# Bacillus subtilis Acetyl-coenzyme A carboxylase carboxyl transferase subunit alpha (accA)

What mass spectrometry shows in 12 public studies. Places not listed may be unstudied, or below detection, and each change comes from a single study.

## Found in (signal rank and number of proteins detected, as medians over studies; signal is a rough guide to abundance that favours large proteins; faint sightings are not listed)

cultured cells; rank 330 of 1700 (8 studies, middle half 300 to 350)
pellicle biofilm; rank 430 of 2500 (1 study)
spores; rank 440 of 1500 (2 studies, 290 to 600)
spores and germinating cells; rank 610 of 1500 (1 study)

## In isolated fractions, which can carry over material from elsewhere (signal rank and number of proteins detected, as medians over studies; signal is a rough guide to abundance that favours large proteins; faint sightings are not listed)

cultured cells, soluble fraction; rank 410 of 1700 (1 study)

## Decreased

3% ethanol (60 min) vs untreated, in rsbRA/rsbS stop-codon strain [Bacillus subtilis PY79 cells with stop codons in rsbRA and rsbS and deletion of other stressosome components]: 1.6x (n=3)